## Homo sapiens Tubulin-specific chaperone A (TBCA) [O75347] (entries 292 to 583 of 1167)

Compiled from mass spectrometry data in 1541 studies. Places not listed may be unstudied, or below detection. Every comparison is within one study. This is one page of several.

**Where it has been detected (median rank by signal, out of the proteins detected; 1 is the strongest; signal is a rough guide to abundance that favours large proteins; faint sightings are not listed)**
- BT-549 cells	rank 640 of 5900 (4 studies, 320 to 1400)
- peripheral blood mononuclear cells	rank 650 of 6100 (4 studies, 290 to 1100)
- BJ-5ta cells	rank 670 of 6400 (1 study)
- NCI-H23 cells	rank 620 of 5400 (2 studies)
- HFFF2 cells (Homo sapiens with Human betaherpesvirus 5)	rank 690 of 6800 (1 study)
- AsPC-1 cells	rank 530 of 4000 (3 studies, 480 to 2400)
- MM6 cells	rank 650 of 5900 (1 study)
- coronary artery endothelial cells	rank 580 of 4700 (3 studies, 470 to 760)
- prostate cancer organoids	rank 710 of 7100 (1 study)
- Hs68 cells	rank 290 of 1200 (1 study)
- NT2-D1 cells	rank 590 of 4800 (1 study)
- OKF6/TERT1 cells	rank 540 of 4100 (1 study)
- Ewing sarcoma xenograft tumors (Homo sapiens with Mus musculus)	rank 640 of 5600 (1 study)
- dermal fibroblasts	rank 640 of 5700 (9 studies, middle half 490 to 1000)
- Mono-Mac-6 cells	rank 660 of 6000 (1 study)
- iPSC-derived astrocytes (Homo sapiens with JC polyomavirus)	rank 740 of 7600 (1 study)
- neuroblastoma cells	rank 410 of 2300 (2 studies, 360 to 470)
- WaGa cells (Homo sapiens with Merkel cell polyomavirus)	rank 550 of 4200 (1 study)
- peripheral blood leukocytes	rank 550 of 4100 (1 study)
- SK-MEL-28 cells	rank 720 of 7000 (2 studies, 710 to 730)
- T cells	rank 540 of 3900 (6 studies, 89 to 2500)
- trophoblast stem cells	rank 620 of 5200 (2 studies, 370 to 880)
- Huh7 cells (Homo sapiens with Severe acute respiratory syndrome coronavirus 2)	rank 660 of 5900 (2 studies, 250 to 1100)
- aortic smooth muscle cells	rank 630 of 5300 (1 study)
- blood neutrophils	rank 540 of 3900 (8 studies, middle half 480 to 580)
- jejunal enteroids	rank 710 of 6700 (1 study)
- ML-2 cells	rank 660 of 5800 (1 study)
- amygdala	rank 360 of 1700 (1 study)
- MCF10A cells	rank 510 of 3400 (11 studies, middle half 430 to 1000)
- Caco-2 cells (Homo sapiens with Severe acute respiratory syndrome coronavirus 2)	rank 620 of 5100 (4 studies, 440 to 730)
- myoblasts (Homo sapiens with Zika virus)	rank 500 of 3300 (1 study)
- cultured cancer cells	rank 800 of 8300 (1 study)
- NCI-H1650 cells	rank 510 of 3300 (1 study)
- iPSC-derived neural cells	rank 800 of 8300 (1 study)
- ocular surface	rank 350 of 1600 (1 study)
- AC16 cells	rank 710 of 6500 (2 studies, 460 to 970)
- RKO cells	rank 640 of 5200 (9 studies, middle half 440 to 810)
- mesenchymal stem cells	rank 700 of 6300 (3 studies, 280 to 3300)
- umbilical vein endothelial cells	rank 570 of 4100 (6 studies, 290 to 1100)
- KG-1 cells	rank 690 of 6000 (1 study)
- EOL-1 cells	rank 680 of 5900 (1 study)
- small intestine epithelium	rank 260 of 890 (1 study)
- Caki-1 cells	rank 420 of 2200 (3 studies, 360 to 740)
- H4 cells	rank 640 of 5100 (1 study)
- KM12C cells	rank 740 of 6800 (1 study)
- SNU-C5 cells (Homo sapiens with Escherichia coli)	rank 860 of 9100 (1 study)
- JeKo-1 cells	rank 670 of 5500 (1 study)
- dorsolateral prefrontal cortex	rank 480 of 2800 (1 study)
- synovial fibroblasts	rank 580 of 4100 (2 studies, 160 to 1000)
- vertebra	rank 680 of 5700 (1 study)
- 2102Ep cells	rank 510 of 3200 (1 study)
- bone marrow mesenchymal stem cells	rank 580 of 4000 (3 studies, 170 to 1200)
- GP2d cells	rank 720 of 6200 (1 study)
- epidermis	rank 450 of 2400 (2 studies, 270 to 630)
- BT-20 cells	rank 710 of 6000 (2 studies, 400 to 1000)
- pancreatic tumor	rank 650 of 5100 (4 studies, 580 to 1200)
- HepG2 cells	rank 710 of 6000 (20 studies, middle half 410 to 1200)
- SaOS-2 cells	rank 670 of 5400 (2 studies, 580 to 760)
- SNU-C5 cells	rank 820 of 8000 (1 study)
- olfactory neuroepithelial cells	rank 500 of 2900 (1 study)
- diffuse intrinsic pontine glioma cells	rank 480 of 2600 (1 study)
- intestinal organoid monolayers (Homo sapiens with microbial community)	rank 740 of 6300 (1 study)
- regulatory T cells	rank 520 of 3100 (1 study)
- conventional CD4+ T cells	rank 510 of 3000 (1 study)
- HFE cells	rank 380 of 1700 (1 study)
- cerebellum	rank 570 of 3700 (5 studies, 340 to 1800)
- DAOY cells	rank 720 of 5900 (2 studies, 660 to 780)
- MKL-1 cells (Homo sapiens with Merkel cell polyomavirus)	rank 590 of 3900 (1 study)
- SGBS preadipocytes	rank 480 of 2600 (1 study)
- B cells	rank 660 of 4900 (2 studies, 180 to 1100)
- frontal lobe	rank 510 of 3000 (1 study)
- ME-1 cells	rank 720 of 5800 (1 study)
- hippocampus	rank 610 of 4100 (4 studies, 550 to 1500)
- SQ20B cells	rank 540 of 3200 (1 study)
- luminal progenitor cells	rank 730 of 5800 (1 study)
- intrahepatic cholangiocarcinoma cell lines	rank 490 of 2700 (1 study)
- MNT-1 cells	rank 730 of 5800 (2 studies, 400 to 1100)
- epidermis of skin equivalent	rank 580 of 3700 (1 study)
- melanoma	rank 820 of 7300 (3 studies, 510 to 1400)
- MV4-11 cells	rank 790 of 6700 (5 studies, 110 to 860)
- LM3 cells	rank 700 of 5300 (1 study)
- saliva	rank 280 of 820 (7 studies, 150 to 700)
- alveolar type 2 epithelial cells	rank 490 of 2600 (1 study)
- HGEK-16 gingival keratinocytes (Homo sapiens with Aggregatibacter aphrophilus)	rank 560 of 3300 (1 study)
- CD8+ CAR-T cells	rank 770 of 6400 (1 study)
- HGEK-16 gingival keratinocytes (Homo sapiens with Aggregatibacter aphrophilus with Aggregatibacter actinomycetemcomitans)	rank 560 of 3300 (1 study)
- 92-1 cells	rank 530 of 2900 (1 study)
- U-87 MG cells	rank 700 of 5200 (4 studies, 260 to 990)
- HCA2 fibroblasts	rank 430 of 2000 (1 study)
- menstrual blood-derived mesenchymal stem cells	rank 350 of 1300 (1 study)
- CD4+ T cells	rank 700 of 5200 (4 studies, 620 to 2500)
- PC-3 cells	rank 780 of 6400 (9 studies, middle half 540 to 960)
- monocyte-derived dendritic cells	rank 450 of 2100 (1 study)
- glioblastoma tumor	rank 550 of 3100 (1 study)
- Kasumi-1 cells	rank 660 of 4500 (3 studies, 340 to 1000)
- tumor pericytes	rank 730 of 5600 (1 study)
- testicular peritubular cells	rank 500 of 2600 (2 studies, 370 to 620)
- brain microvascular endothelial cells	rank 690 of 4900 (5 studies, 460 to 700)
- Burkitt lymphoma tumor	rank 690 of 4900 (1 study)
- N/TERT keratinocytes	rank 680 of 4700 (1 study)
- ES-2 cells	rank 690 of 4800 (1 study)
- Ishikawa cells	rank 820 of 6800 (1 study)
- MOLM-13 cells	rank 760 of 5800 (3 studies, 740 to 1100)
- Huh-7 Lunet cells	rank 520 of 2700 (1 study)
- NCI-H1568 cells	rank 840 of 7200 (1 study)
- tear fluid	rank 540 of 3000 (5 studies, 230 to 950)
- HepaRG cells	rank 470 of 2200 (3 studies, 280 to 1000)
- LS180 cells	rank 1000 of 11000 (1 study)
- SK-BR-3 cells	rank 740 of 5600 (3 studies, 320 to 2800)
- embryonic stem cells	rank 840 of 7100 (6 studies, 240 to 1300)
- OCI-AML3 cells	rank 660 of 4300 (3 studies, 430 to 750)
- colon submucosa/wall	rank 550 of 3000 (1 study)
- bone marrow reticulocytes	rank 420 of 1700 (1 study)
- HGEK-16 gingival keratinocytes	rank 560 of 3100 (1 study)
- TEX cells	rank 830 of 6800 (1 study)
- bone marrow plasma cells	rank 710 of 4900 (2 studies, 490 to 930)
- prostate	rank 510 of 2500 (3 studies, 510 to 710)
- granulosa cells	rank 650 of 4000 (4 studies, 540 to 1800)
- gastric cancer cell lines	rank 890 of 7500 (1 study)
- ovarian clear cell carcinoma cells	rank 800 of 6100 (1 study)
- SK-OV-3 cells	rank 600 of 3400 (6 studies, 140 to 1100)
- T47D cells	rank 670 of 4300 (8 studies, middle half 510 to 950)
- CD3+ T cells	rank 580 of 3100 (1 study)
- pancreatic duct-like organoids	rank 740 of 5200 (2 studies, 310 to 1200)
- interventricular septum	rank 760 of 5400 (1 study)
- stem cell-derived cerebral organoids	rank 780 of 5600 (1 study)
- bone marrow leukemic blasts	rank 480 of 2200 (1 study)
- platelets	rank 580 of 3100 (7 studies, 250 to 910)
- endometrium	rank 660 of 4000 (1 study)
- mature monocyte-derived dendritic cells (Homo sapiens with human herpesvirus 2)	rank 650 of 3800 (1 study)
- epithelial cells	rank 560 of 2900 (1 study)
- KGN cells	rank 670 of 4100 (3 studies, 560 to 720)
- Calu-3 cells (Homo sapiens with Severe acute respiratory syndrome coronavirus 2)	rank 910 of 7400 (4 studies, 300 to 1900)
- parietal cortex	rank 640 of 3700 (1 study)
- HaCaT cells (Homo sapiens with Human alphaherpesvirus 1)	rank 810 of 5800 (1 study)
- MDA-MB-436 cells	rank 430 of 1600 (1 study)
- JHOC-5 cells	rank 880 of 6900 (2 studies)
- HPNE cells	rank 750 of 4900 (1 study)
- U2OS cells	rank 850 of 6400 (15 studies, middle half 690 to 1000)
- articular chondrocytes	rank 900 of 7200 (1 study)
- HCC38 cells	rank 330 of 960 (1 study)
- HPAF-II cells	rank 560 of 2700 (3 studies, 380 to 1000)
- colorectal cancer organoids	rank 730 of 4600 (4 studies, 230 to 1200)
- patient-derived tumoroids	rank 870 of 6600 (1 study)
- NCI-H2030 cells	rank 800 of 5600 (2 studies, 270 to 1300)
- cortical plate	rank 550 of 2600 (1 study)
- T24 cells	rank 710 of 4400 (4 studies, 90 to 960)
- NUGC cells	rank 510 of 2200 (1 study)
- cancer-associated fibroblasts	rank 880 of 6700 (2 studies, 720 to 1000)
- Calu-3 cells	rank 930 of 7400 (2 studies, 310 to 1600)
- HGEK-16 gingival keratinocytes (Homo sapiens with Aggregatibacter actinomycetemcomitans)	rank 620 of 3300 (1 study)
- low-grade serous ovarian carcinoma cell lines	rank 800 of 5500 (1 study)
- rectal cancer	rank 690 of 4000 (1 study)
- H1944 cells	rank 560 of 2700 (1 study)
- colorectal adenoma	rank 790 of 5200 (2 studies, 760 to 820)
- SNU-423 cells	rank 890 of 6600 (1 study)
- HepAD38 cells	rank 720 of 4400 (1 study)
- placenta	rank 440 of 1600 (3 studies, 430 to 570)
- SD-1 cells	rank 830 of 5700 (1 study)
- monocyte-derived mature dendritic cells (Homo sapiens with Human alphaherpesvirus 2)	rank 680 of 3900 (1 study)
- tumor	rank 870 of 6200 (1 study)
- pleura	rank 820 of 5500 (1 study)
- aortic valve	rank 680 of 3800 (1 study)
- exocrine pancreas parenchyma	rank 550 of 2500 (1 study)
- ReN-derived astrocytes	rank 530 of 2300 (1 study)
- JSQ-3 cells	rank 630 of 3300 (1 study)
- ovarian tumor	rank 950 of 7300 (3 studies, 630 to 1300)
- UPMM3 cells	rank 630 of 3200 (1 study)
- EA.hy926 cells	rank 990 of 7900 (2 studies, 630 to 1300)
- bronchoalveolar lavage fluid (Homo sapiens with Severe acute respiratory syndrome coronavirus 2)	rank 300 of 720 (1 study)
- lung	rank 630 of 3200 (10 studies, middle half 540 to 770)
- OCI-AML2 cells	rank 810 of 5200 (2 studies, 590 to 1000)
- urothelial cells (Homo sapiens with BK polyomavirus)	rank 970 of 7500 (1 study)
- SW480 and SW620 cells	rank 680 of 3700 (1 study)
- pluripotent stem cell-derived neurons	rank 720 of 4100 (1 study)
- NCI-H1975 cells	rank 1000 of 7900 (1 study)
- lymph node perfusate	rank 430 of 1500 (1 study)
- transplanted colon organoids	rank 770 of 4700 (1 study)
- germinal vesicle oocytes	rank 880 of 6000 (1 study)
- femoral artery	rank 690 of 3600 (1 study)
- urothelial cells	rank 980 of 7500 (1 study)
- kidney tubules	rank 800 of 5000 (1 study)
- HK-2 cells	rank 770 of 4600 (2 studies, 250 to 1300)
- pancreatic islets	rank 780 of 4700 (3 studies, 620 to 1000)
- OSU-CLL cells	rank 330 of 840 (1 study)
- seminal vesicle	rank 490 of 1800 (1 study)
- ascending colon	rank 550 of 2300 (1 study)
- iPSC-derived myoblasts	rank 870 of 5700 (1 study)
- A549 cells (Homo sapiens with Influenza A virus)	rank 970 of 7100 (4 studies, 460 to 2200)
- substantia nigra	rank 650 of 3200 (4 studies, 330 to 750)
- Huh7 cells (Homo sapiens with SARS coronavirus)	rank 930 of 6500 (1 study)
- umbilical cord blood	rank 540 of 2200 (1 study)
- uterine fluid	rank 580 of 2400 (1 study)
- follicular fluid	rank 370 of 980 (1 study)
- fibroblasts (Homo sapiens with human cytomegalovirus)	rank 960 of 6600 (1 study)
- HPAC cells	rank 580 of 2400 (3 studies, 400 to 1600)
- urothelial tumor cells	rank 720 of 3700 (1 study)
- Panc 10.05 cells	rank 880 of 5500 (1 study)
- buccal epithelial cells	rank 250 of 440 (1 study)
- dermal lymphatic endothelial cells	rank 810 of 4600 (1 study)
- pelvis	rank 880 of 5400 (1 study)
- A549-hACE2 cells (Homo sapiens with Severe acute respiratory syndrome coronavirus 2)	rank 980 of 6700 (1 study)
- lens	rank 370 of 980 (1 study)
- iPSC-derived macrophages	rank 870 of 5300 (3 studies, 450 to 2400)
- ACH-3P cells	rank 610 of 2600 (1 study)
- urothelial tumoroids	rank 740 of 3800 (1 study)
- perirhinal cortex	rank 840 of 4900 (1 study)
- NIH:OVCAR-3 cells	rank 840 of 4900 (1 study)
- NB4 cells	rank 840 of 4900 (2 studies, 820 to 880)
- osteosarcoma cells	rank 1000 of 7100 (1 study)
- nasal epithelium ALI culture	rank 800 of 4300 (1 study)
- A549-hACE2 cells	rank 1000 of 6700 (1 study)
- adrenal gland	rank 970 of 6300 (3 studies, 470 to 1700)
- IGROV1 cells	rank 880 of 5200 (1 study)
- CD4+CCR6+ T cells	rank 860 of 5000 (1 study)
- Huh1 cells	rank 940 of 5900 (2 studies, 370 to 1500)
- Huh7 cells (Homo sapiens with Dengue virus)	rank 530 of 1800 (1 study)
- internal thoracic artery endothelial cells	rank 680 of 3000 (1 study)
- SET-2 cells	rank 950 of 5900 (1 study)
- Hs 766T cells	rank 610 of 2400 (2 studies, 570 to 650)
- CD4+ CAR-T cells	rank 890 of 5100 (1 study)
- DU145 cells	rank 980 of 6200 (2 studies, 850 to 1100)
- OE33 cells	rank 840 of 4600 (2 studies, 320 to 1400)
- LNCaP cells	rank 880 of 5000 (8 studies, middle half 610 to 1200)
- white matter	rank 700 of 3100 (4 studies, 530 to 2600)
- lymphoblastoid cells	rank 760 of 3600 (2 studies, 680 to 830)
- cardiac fibroblasts	rank 790 of 3900 (1 study)
- epidermal keratinocytes	rank 640 of 2600 (2 studies, 530 to 740)
- liver metastasis	rank 1100 of 7000 (1 study)
- iPSC-derived microglia	rank 870 of 4800 (4 studies, 830 to 2200)
- head and neck squamous cell carcinoma tumor	rank 1200 of 9200 (1 study)
- choroid plexus organoids	rank 1000 of 6300 (1 study)
- liver spheroids	rank 780 of 3700 (2 studies, 600 to 960)
- heart	rank 670 of 2800 (5 studies, 500 to 1500)
- induced regulatory T cells	rank 760 of 3500 (1 study)
- HFFF2 cells	rank 1000 of 6700 (1 study)
- glioma stem cells	rank 1100 of 7000 (3 studies, 180 to 2100)
- activated CD4+ T cells	rank 760 of 3400 (1 study)
- RPE1 cells	rank 800 of 3800 (4 studies, 280 to 1000)
- UPMD2 cells	rank 730 of 3200 (1 study)
- prostate cancer cells	rank 1100 of 7100 (3 studies, 280 to 2300)
- colon	rank 850 of 4300 (9 studies, middle half 780 to 940)
- nasal epithelium ALI culture (Homo sapiens with Severe acute respiratory syndrome coronavirus 2)	rank 850 of 4300 (1 study)
- SK-N-SH cells (Homo sapiens with West Nile virus)	rank 740 of 3200 (1 study)
- cardiac organoids	rank 940 of 5200 (2 studies, 750 to 1100)
- breast lobules	rank 390 of 900 (1 study)
- SK-N-SH cells (Homo sapiens with Japanese encephalitis virus)	rank 740 of 3200 (1 study)
- iPSC-derived cardiomyocytes	rank 1000 of 6000 (7 studies, 330 to 1400)
- temporal lobe	rank 810 of 3800 (1 study)
- right atrium	rank 950 of 5200 (2 studies, 720 to 1200)
- breast milk	rank 280 of 460 (1 study)
- HFF-1 cells (Homo sapiens with Monkeypox virus)	rank 720 of 3000 (1 study)
- cultured adipocytes	rank 1000 of 6000 (1 study)
- skull	rank 860 of 4200 (2 studies, 740 to 980)
- HaCaT cells	rank 660 of 2500 (9 studies, middle half 420 to 850)
- lung airway cells	rank 510 of 1500 (1 study)
- MDA-MB-468 cells	rank 990 of 5600 (5 studies, 390 to 2600)
- intestinal epithelial cell monolayers	rank 980 of 5500 (1 study)
- SiHa cells	rank 500 of 1400 (1 study)
- monocyte-derived macrophages	rank 830 of 3900 (10 studies, middle half 660 to 1000)
- SNU-475 cells	rank 430 of 1000 (1 study)
- limbal epithelial stem cells	rank 860 of 4100 (1 study)
- NCI-H660 cells	rank 1300 of 9500 (1 study)
- monocyte-derived mature dendritic cells (Homo sapiens with Human alphaherpesvirus 1)	rank 840 of 3900 (1 study)
- duodenum	rank 490 of 1300 (2 studies, 290 to 690)
- chronic lymphocytic leukemia cells	rank 830 of 3800 (3 studies, 660 to 1400)
- high-grade glioma	rank 800 of 3500 (2 studies, 790 to 800)
- meningioma	rank 540 of 1600 (2 studies, 400 to 690)
- kidney tubulointerstitium	rank 1100 of 6800 (1 study)
- LNCaP-abl cells	rank 590 of 1900 (1 study)
- 451Lu cells	rank 860 of 4000 (1 study)
- PSN1 cells	rank 1300 of 8900 (1 study)
- 1BR3-hTERT cells	rank 1200 of 7400 (1 study)
- colorectal tumor	rank 870 of 4000 (5 studies, 560 to 1300)
- esophagus	rank 930 of 4600 (4 studies, 290 to 1000)
- cerebellar cortex	rank 460 of 1100 (2 studies, 110 to 820)
- cartilage chondrocytes	rank 760 of 3100 (1 study)
- neural retina	rank 390 of 810 (1 study)
- monocyte-derived mature dendritic cells	rank 860 of 3900 (1 study)
- OCI cells	rank 740 of 2900 (1 study)
- myocardium	rank 740 of 2800 (1 study)
- iPSC-derived neuronal cells	rank 1200 of 7600 (1 study)
- liver	rank 960 of 4700 (19 studies, middle half 810 to 1500)
- hippocampal graft (Homo sapiens with Mus musculus)	rank 1200 of 7600 (1 study)
- skin fibroblasts	rank 930 of 4400 (7 studies, 760 to 2500)
- ovary	rank 840 of 3600 (2 studies, 680 to 1000)
- HFF-1 cells	rank 960 of 4700 (4 studies, 670 to 1300)
- exocrine pancreas	rank 1100 of 5800 (2 studies, 990 to 1100)
- SCC61 cells	rank 810 of 3300 (1 study)
- keratinocytes	rank 900 of 4100 (6 studies, 340 to 1200)
- kidney organoids	rank 870 of 3800 (2 studies, 200 to 1600)
- frontal cortex	rank 850 of 3700 (5 studies, 360 to 1500)